**Uncharacterized protein (EFHD2), Gallus gallus [A0A1D5PD25]**

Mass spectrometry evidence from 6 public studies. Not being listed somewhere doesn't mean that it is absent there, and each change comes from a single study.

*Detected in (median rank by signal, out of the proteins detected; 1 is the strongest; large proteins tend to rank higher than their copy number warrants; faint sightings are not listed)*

* brain: #1000 of 6300 (1 study)
* skeletal muscle: #600 of 1000 (1 study)
* DT40 cells: #2100 of 6100 (1 study)
* chondrogenic micromass culture: #2200 of 5900 (1 study)
* midbrain: #3100 of 5800 (1 study)

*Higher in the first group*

* day 15 vs day 1 of chondrogenic culture — chondrogenic micromass cultures from chicken embryonic limb bud chondroprogenitor cells — 3.5-fold (n=3)
* day 6 vs day 1 of chondrogenic culture — chondrogenic micromass cultures from chicken embryonic limb bud chondroprogenitor cells — 2.1-fold (n=3)

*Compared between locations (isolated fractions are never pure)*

* migrasomes (collagen) vs cell body — Gallus gallus embryo cells — 1.7-fold higher (n=3)